== Protein content of adult zebrafish retina [1-268 of 1340] ==

Whole retinas were dissected from both eyes of adult zebrafish, pooled per fish, and analysed by label-free data-independent acquisition mass spectrometry. The fish came from two groups, labelled SW and WT, in a study building a spectral library for retinal proteomics. Here the groups are combined to describe what the retina contains overall. The zebrafish retina is cone-rich and holds photoreceptors, Müller glia and retinal neurons, and is used as a model of the vertebrate eye.

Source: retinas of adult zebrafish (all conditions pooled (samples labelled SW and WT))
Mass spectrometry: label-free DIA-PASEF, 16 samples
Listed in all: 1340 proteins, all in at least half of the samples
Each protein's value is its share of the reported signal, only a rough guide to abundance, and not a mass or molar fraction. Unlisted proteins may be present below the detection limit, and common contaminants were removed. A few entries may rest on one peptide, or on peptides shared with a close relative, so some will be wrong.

rank	symbol	description	amount (ppm)	found_in
1	es1	ES1 protein, mitochondrial	62000	16/16
2	actbb	Actin, cytoplasmic 2	62000	16/16
3	gapdh-2	Glyceraldehyde-3-phosphate dehydrogenase 2	56000	16/16
4	tpi1b	Triosephosphate isomerase B	33000	16/16
5	vat1	Synaptic vesicle membrane protein VAT-1 homolog	30000	16/16
6	eef1a	Elongation factor 1-alpha	28000	16/16
7	ba1	Hemoglobin subunit beta-1	27000	16/16
8	mt-atp6	ATP synthase F(0) complex subunit a	25000	16/16
9	h2az2a	Histone H2A.V	24000	16/16
10	got2a	Aspartate aminotransferase, mitochondrial	23000	16/16
11	aldocb	Fructose-bisphosphate aldolase C-B	23000	16/16
12	cahz	Carbonic anhydrase	18000	16/16
13	hspa8	Heat shock cognate 71 kDa protein	17000	16/16
14	ldhba	L-lactate dehydrogenase B-A chain	15000	16/16
15	ywhaba	14-3-3 protein beta/alpha-A	13000	16/16
16	opn1mw2	Green-sensitive opsin-2	13000	16/16
17	ilf2	Interleukin enhancer-binding factor 2 homolog	11000	16/16
18	hbaa1	Hemoglobin subunit alpha	11000	16/16
19	anp32e	Acidic leucine-rich nuclear phosphoprotein 32 family member E	10000	16/16
20	eef2b	Elongation factor 2b	8900	16/16
21	rplp0	Large ribosomal subunit protein uL10	8800	16/16
22	ssbp1	Single-stranded DNA-binding protein, mitochondrial	8700	16/16
23	ldhbb	L-lactate dehydrogenase B-B chain	7600	16/16
24	basp1	Brain acid soluble protein 1 homolog	7500	16/16
25	dpysl3	Dihydropyrimidinase-related protein 3	7200	16/16
26	gfap	Glial fibrillary acidic protein	6800	16/16
27	hsp90ab1	Heat shock protein HSP 90-beta	6600	16/16
28	cox7a2l	Cytochrome c oxidase subunit 7A2-like, mitochondrial	5200	16/16
29	acat1	Acetyl-CoA acetyltransferase, mitochondrial	5100	16/16
30	dctn2	Dynactin subunit 2	5100	16/16
31	rho	Rhodopsin	5000	16/16
32	gnb1	Guanine nucleotide-binding protein G(I)/G(S)/G(T) subunit beta-1	5000	16/16
33	ran	GTP-binding nuclear protein Ran	4300	16/16
34	prkcbb	Protein kinase C beta type	4100	16/16
35	rpl10a	Large ribosomal subunit protein uL1	4000	16/16
36	camk2d2	Calcium/calmodulin-dependent protein kinase type II delta 2 chain	4000	16/16
37	anp32a	Acidic leucine-rich nuclear phosphoprotein 32 family member A	4000	16/16
38	ndrg2	Protein NDRG2	3900	16/16
39	opn1sw1	Opsin-1, short-wave-sensitive 1	3800	16/16
40	cs	Citrate synthase, mitochondrial	3800	16/16
41	timm13	Mitochondrial import inner membrane translocase subunit Tim13	3500	16/16
42	ap2m1a/ap2m1b	AP-2 complex subunit mu-A	3500	16/16
43	hsp90a.1	Heat shock protein HSP 90-alpha 1	3500	16/16
44	yjefn3	YjeF N-terminal domain-containing 3	3400	16/16
45	rpl23	Large ribosomal subunit protein uL14	3400	16/16
46	rpsa	Small ribosomal subunit protein uS2	3300	16/16
47	eif3g	Eukaryotic translation initiation factor 3 subunit G	3100	16/16
48	vcp	Transitional endoplasmic reticulum ATPase	3000	16/16
49	tpi1a	Triosephosphate isomerase A	3000	16/16
50	sars1	Serine--tRNA ligase, cytoplasmic	2800	16/16
51	ilf3	Interleukin enhancer-binding factor 3 homolog	2700	16/16
52	ufm1	Ubiquitin-fold modifier 1	2700	16/16
53	eef1g	Elongation factor 1-gamma	2600	16/16
54	ndufa4	Cytochrome c oxidase subunit NDUFA4	2400	16/16
55	grk7a	Rhodopsin kinase grk7a	2400	16/16
56	rab4b	Ras-related protein Rab-4B	2400	16/16
57	farsa	Phenylalanine--tRNA ligase alpha subunit	2300	16/16
58	rhoaa/rhoac	Rho-related GTP-binding protein RhoA-A	2300	16/16
59	banf1	Barrier-to-autointegration factor	2200	16/16
60	mt-co2	Cytochrome c oxidase subunit 2	2200	16/16
61	ldha	L-lactate dehydrogenase A chain	2200	16/16
62	rbm4.1	RNA-binding protein 4.1	2200	16/16
63	srsf1b/srsf1a	Serine/arginine-rich splicing factor 1B	2100	16/16
64	aldh4a1	Delta-1-pyrroline-5-carboxylate dehydrogenase, mitochondrial	2100	16/16
65	fh	Fumarate hydratase, mitochondrial	2000	16/16
66	phyhd1	Phytanoyl-CoA dioxygenase domain-containing protein 1	2000	16/16
67	rps8	Small ribosomal subunit protein eS8	1900	16/16
68	ctnnb1	Catenin beta-1	1900	16/16
69	ywhag1	14-3-3 protein gamma-1	1900	16/16
70	naca	Nascent polypeptide-associated complex subunit alpha	1900	16/16
71	ubxn1	UBX domain-containing protein 1	1800	16/16
72	opn1mw1	Green-sensitive opsin-1	1700	16/16
73	impdh1a	Inosine-5'-monophosphate dehydrogenase 1a	1700	16/16
74	aldh9a1a	4-trimethylaminobutyraldehyde dehydrogenase A	1700	16/16
75	scrn3	Secernin-3	1700	16/16
76	pabpc1a	Polyadenylate-binding protein 1A	1700	16/16
77	marcksl1b	MARCKS-related protein 1-B	1700	16/16
78	snap25a	Synaptosomal-associated protein 25-A	1700	16/16
79	opn1mw3	Green-sensitive opsin-3	1600	16/16
80	krt8	Keratin, type II cytoskeletal 8	1600	16/16
81	sdhb	Succinate dehydrogenase [ubiquinone] iron-sulfur subunit, mitochondrial	1600	16/16
82	mtpn	Myotrophin	1600	16/16
83	micos13	MICOS complex subunit MIC13	1500	16/16
84	psmb1	Proteasome subunit beta type-1	1500	16/16
85	snap25b	Synaptosomal-associated protein 25-B	1500	16/16
86	flot2a	Flotillin-2a	1500	16/16
87	glrx3	Glutaredoxin 3	1500	16/16
88	gnb2l1	Small ribosomal subunit protein RACK1	1500	16/16
89	sec22bb	Vesicle-trafficking protein SEC22b-B	1400	16/16
90	krt18	Keratin, type I cytoskeletal 18	1400	16/16
91	tollip	Toll-interacting protein	1400	16/16
92	nme3	Nucleoside diphosphate kinase 3	1400	16/16
93	apex1	DNA repair nuclease APEX1	1400	16/16
94	gnb5b	Guanine nucleotide-binding protein subunit beta-5b	1400	16/16
95	ywhabb	14-3-3 protein beta/alpha-B	1400	16/16
96	atp6v0d1	V-type proton ATPase subunit d 1	1400	16/16
97	ncaldb	Neurocalcin-delta B	1400	16/16
98	msna	Moesin a	1300	16/16
99	septin3	Neuronal-specific septin-3	1300	16/16
100	dap	Death-associated protein 1 homolog	1300	16/16
101	eif3k	Eukaryotic translation initiation factor 3 subunit K	1300	16/16
102	sdha	Succinate dehydrogenase [ubiquinone] flavoprotein subunit, mitochondrial	1300	16/16
103	nckap1	Nck-associated protein 1	1300	16/16
104	ttyh3b	Protein tweety homolog 3	1200	16/16
105	ruvbl2	RuvB-like 2	1200	16/16
106	rogdi	Protein rogdi homolog	1200	16/16
107	arl3	ADP-ribosylation factor-like protein 3	1200	16/16
108	cse1l	Exportin-2	1200	16/16
109	btf3l4	Transcription factor BTF3 homolog 4	1200	16/16
110	eif2s3	Eukaryotic translation initiation factor 2 subunit 3	1100	16/16
111	sumo2/sumo3/sumo3l	Small ubiquitin-related modifier 2	1100	16/16
112	trappc2	Trafficking protein particle complex subunit 2	1100	16/16
113	naxe	NAD(P)H-hydrate epimerase	1100	16/16
114	nipsnap2	Protein NipSnap homolog 2	1100	16/16
115	sart3	Spliceosome associated factor 3, U4/U6 recycling protein	1100	16/16
116	phf8	Histone lysine demethylase PHF8	1000	16/16
117	mri1	Methylthioribose-1-phosphate isomerase	1000	16/16
118	mt-cyb	Cytochrome b	1000	16/16
119	rnasekb	Ribonuclease kappa-B	1000	16/16
120	rps28	Small ribosomal subunit protein eS28	1000	16/16
121	apoa1a	Apolipoprotein A-Ia	1000	16/16
122	znf346	Zinc finger protein 346	1000	16/16
123	lamtor3	Ragulator complex protein LAMTOR3	1000	16/16
124	cyc	Cytochrome c	1000	16/16
125	psmd11a	26S proteasome non-ATPase regulatory subunit 11A	980	16/16
126	isoc2	Isochorismatase domain-containing protein 2	980	16/16
127	copg2	Coatomer subunit gamma-2	970	16/16
128	camk2d1	Calcium/calmodulin-dependent protein kinase type II delta 1 chain	960	16/16
129	lamp5	Lysosome-associated membrane glycoprotein 5	960	16/16
130	opa1	Dynamin-like GTPase OPA1, mitochondrial	950	16/16
131	stau2	Double-stranded RNA-binding protein Staufen homolog 2	950	16/16
132	parp1	Poly [ADP-ribose] polymerase 1	940	16/16
133	ppp1r7	Protein phosphatase 1 regulatory subunit 7	930	16/16
134	zfr	Zinc finger RNA-binding protein	910	16/16
135	rad21a	Double-strand-break repair protein rad21 homolog A	910	16/16
136	park7	Parkinson disease protein 7 homolog	910	16/16
137	gatd3	Glutamine amidotransferase-like class 1 domain-containing protein 3, mitochondrial	900	16/16
138	clasp2	CLIP-associating protein 2	880	16/16
139	ruvbl1	RuvB-like 1	880	16/16
140	fam91a1	Protein FAM91A1	880	16/16
141	snd1	Staphylococcal nuclease domain-containing protein 1	870	16/16
142	eif4e3	Eukaryotic translation initiation factor 4E type 3	860	16/16
143	Ctnna2	Catenin alpha-2	860	16/16
144	nrxn3b	Neurexin-3b-beta	850	16/16
145	nae1	NEDD8-activating enzyme E1 regulatory subunit	850	16/16
146	ttc19	Tetratricopeptide repeat protein 19, mitochondrial	850	16/16
147	ago3	Protein argonaute-3	850	16/16
148	actba	Actin, cytoplasmic 1	810	16/16
149	sult1st1	Cytosolic sulfotransferase 1	800	16/16
150	uqcc2	Ubiquinol-cytochrome-c reductase complex assembly factor 2	800	16/16
151	hyou1	Hypoxia up-regulated protein 1	800	16/16
152	edf1	Endothelial differentiation-related factor 1 homolog	800	16/16
153	ptges2	Prostaglandin E synthase 2	790	16/16
154	mat2b	Methionine adenosyltransferase 2 subunit beta	790	16/16
155	rnmt	mRNA cap guanine-N(7) methyltransferase	780	16/16
156	hsdl2	Hydroxysteroid dehydrogenase-like protein 2	780	16/16
157	lrrc57	Leucine-rich repeat-containing protein 57	770	16/16
158	cyfip1	Cytoplasmic FMR1-interacting protein 1 homolog	770	16/16
159	rps3a	Small ribosomal subunit protein eS1	760	16/16
160	chat	Choline O-acetyltransferase	760	16/16
161	tpma	Tropomyosin alpha-1 chain	760	16/16
162	ddost	Dolichyl-diphosphooligosaccharide--protein glycosyltransferase 48 kDa subunit	760	16/16
163	rpl8	Large ribosomal subunit protein uL2	740	16/16
164	sirt5	NAD-dependent protein deacylase sirtuin-5, mitochondrial	740	16/16
165	erh	Enhancer of rudimentary homolog	740	16/16
166	slc35b4	UDP-xylose and UDP-N-acetylglucosamine transporter	740	16/16
167	celf2	CUGBP Elav-like family member 2	730	16/16
168	samm50a	Sorting and assembly machinery component 50 homolog A	720	16/16
169	uba2	SUMO-activating enzyme subunit 2	720	16/16
170	vps29	Vacuolar protein sorting-associated protein 29	720	16/16
171	nudt21	Cleavage and polyadenylation specificity factor subunit 5	710	16/16
172	rpl13	Large ribosomal subunit protein eL13	690	16/16
173	eif3a	Eukaryotic translation initiation factor 3 subunit A	690	16/16
174	selenbp1	Methanethiol oxidase	680	16/16
175	cpsf6	Cleavage and polyadenylation specificity factor subunit 6	680	16/16
176	elavl4	ELAV-like protein 4	680	16/16
177	yars1	Tyrosine--tRNA ligase, cytoplasmic	680	16/16
178	rtn4ip1	NAD(P)H oxidoreductase RTN4IP1, mitochondrial	680	16/16
179	tpt1	Translationally-controlled tumor protein homolog	680	16/16
180	hars	Histidine--tRNA ligase	680	16/16
181	wdr11	WD repeat-containing protein 11	670	16/16
182	rhbg	Ammonium transporter Rh type B	670	16/16
183	sept8a	Septin-8-A	670	16/16
184	hagh	Hydroxyacylglutathione hydrolase, mitochondrial	670	16/16
185	samm50b	Sorting and assembly machinery component 50 homolog B	670	16/16
186	letm1	Mitochondrial proton/calcium exchanger protein	660	16/16
187	calm1a	Calmodulin	650	16/16
188	eif5a	Eukaryotic translation initiation factor 5A-1	650	16/16
189	ppdpfb	Pancreatic progenitor cell differentiation and proliferation factor B	640	16/16
190	mrpl23	Large ribosomal subunit protein uL23m	630	16/16
191	pafah1b1a	Lissencephaly-1 homolog A	630	16/16
192	pip4k2c	Phosphatidylinositol 5-phosphate 4-kinase type-2 gamma	630	16/16
193	mao	Amine oxidase [flavin-containing]	630	16/16
194	rpl24	Large ribosomal subunit protein eL24	620	16/16
195	rps18	Small ribosomal subunit protein uS13	620	16/16
196	mt-atp8	ATP synthase F(0) complex subunit 8	610	16/16
197	prkra	Interferon-inducible double-stranded RNA-dependent protein kinase activator A homolog	610	16/16
198	uba5	Ubiquitin-like modifier-activating enzyme 5	610	16/16
199	rps4x	Small ribosomal subunit protein eS4	610	16/16
200	tssc4	U5 small nuclear ribonucleoprotein TSSC4	590	16/16
201	puf60b	Poly(U)-binding-splicing factor PUF60-B	590	16/16
202	mt-nd3	NADH-ubiquinone oxidoreductase chain 3	590	16/16
203	camsap1b	Calmodulin-regulated spectrin-associated protein 1-B	590	16/16
204	sf3b3	Splicing factor 3B subunit 3	590	16/16
205	emc10	ER membrane protein complex subunit 10	580	16/16
206	fgf1	Putative fibroblast growth factor 1	580	16/16
207	chchd6a	MICOS complex subunit mic25a	570	16/16
208	helz	Probable helicase with zinc finger domain	570	16/16
209	mycbp2	E3 ubiquitin-protein ligase MYCBP2	570	16/16
210	eif3l	Eukaryotic translation initiation factor 3 subunit L	570	16/16
211	copb1	Coatomer subunit beta	560	16/16
212	timm23	Mitochondrial import inner membrane translocase subunit Tim23	560	16/16
213	fam136a	Protein FAM136A	550	16/16
214	gnb5a	Guanine nucleotide-binding protein subunit beta-5a	550	16/16
215	tmx2b	Thioredoxin-related transmembrane protein 2-B	550	16/16
216	cnot9	CCR4-NOT transcription complex subunit 9	540	16/16
217	cops2	COP9 signalosome complex subunit 2	540	16/16
218	gpatch11	G patch domain-containing protein 11	530	16/16
219	bbs2	BBSome complex member BBS2	530	16/16
220	dhrs7b	Dehydrogenase/reductase SDR family member 7B	530	16/16
221	rpl27	Large ribosomal subunit protein eL27	520	16/16
222	rbbp4	Histone-binding protein RBBP4	520	16/16
223	mecr	Enoyl-[acyl-carrier-protein] reductase, mitochondrial	510	16/16
224	mvp	Major vault protein	510	16/16
225	sec23a	Protein transport protein Sec23A	510	16/16
226	carm1	Histone-arginine methyltransferase CARM1	510	16/16
227	abhd12	Lysophosphatidylserine lipase ABHD12	500	16/16
228	pax6a	Paired box protein Pax-6	500	16/16
229	clptm1	Putative lipid scramblase CLPTM1	500	16/16
230	slc25a36a	Solute carrier family 25 member 36-A	500	16/16
231	rap1b	Ras-related protein Rap-1b	490	16/16
232	zgc:112234/hist2h2l	Histone H2B 1/2	490	16/16
233	rpe65a	Retinoid isomerohydrolase	490	16/16
234	zgc:153521	Mitochondrial protein C2orf69 homolog	490	10/16
235	adi1	Acireductone dioxygenase	490	16/16
236	vps26a	Vacuolar protein sorting-associated protein 26A	490	16/16
237	dlg1l	Discs large homolog 1-like protein	480	16/16
238	plcxd3	PI-PLC X domain-containing protein 3	480	16/16
239	vps26bl	Vacuolar protein sorting-associated protein 26B-like	480	16/16
240	eif4a3	Eukaryotic initiation factor 4A-III	480	16/16
241	hdac10	Polyamine deacetylase HDAC10	480	16/16
242	gigyf2	GRB10-interacting GYF protein 2	480	16/16
243	cops4	COP9 signalosome complex subunit 4	480	16/16
244	abhd11	sn-1-specific diacylglycerol lipase ABHD11	480	16/16
245	ybx1	Y-box-binding protein 1	480	16/16
246	pals1a	Protein PALS1	480	16/16
247	scrn2	Secernin-2	480	16/16
248	ccdc47	PAT complex subunit CCDC47	470	16/16
249	gpd1l	Glycerol-3-phosphate dehydrogenase 1-like protein	470	16/16
250	cd99l2	CD99 antigen-like protein 2	470	9/16
251	cops5	COP9 signalosome complex subunit 5	470	16/16
252	comtb	Catechol O-methyltransferase B	470	16/16
253	zgc:85789	Ester hydrolase C11orf54 homolog	470	16/16
254	llgl2	LLGL scribble cell polarity complex component 2	460	16/16
255	supt5h	Transcription elongation factor SPT5	460	16/16
256	mvd	Diphosphomevalonate decarboxylase	460	16/16
257	snrpc	U1 small nuclear ribonucleoprotein C	460	16/16
258	tmem65	Transmembrane protein 65	450	16/16
259	ddx46	Probable ATP-dependent RNA helicase DDX46	450	16/16
260	glyr1	Cytokine-like nuclear factor N-PAC	450	16/16
261	prxl2a	Peroxiredoxin-like 2A	450	16/16
262	smad2	Mothers against decapentaplegic homolog 2	450	16/16
263	tcaf	TRPM8 channel-associated factor homolog	450	16/16
264	uba3	NEDD8-activating enzyme E1 catalytic subunit	450	16/16
265	rbpms2a	RNA-binding protein, mRNA-processing factor 2a	440	16/16
266	trip12	E3 ubiquitin-protein ligase TRIP12	440	16/16
267	sod1	Superoxide dismutase [Cu-Zn]	440	16/16
268	pitrm1	Presequence protease, mitochondrial	440	16/16

Glycolytic enzymes such as GAPDH, triosephosphate isomerase, aldolase C and lactate dehydrogenase B rank high, fitting the heavy glucose use of retinal photoreceptors. Cone and rod visual pigments (green-sensitive opsin, short-wave opsin, rhodopsin) and the Müller glia marker GFAP are prominent. ES1, a mitochondrial protein abundant in zebrafish cones, is near the top. Haemoglobin subunits come from blood in the retinal and choroidal vessels, not from retinal cells.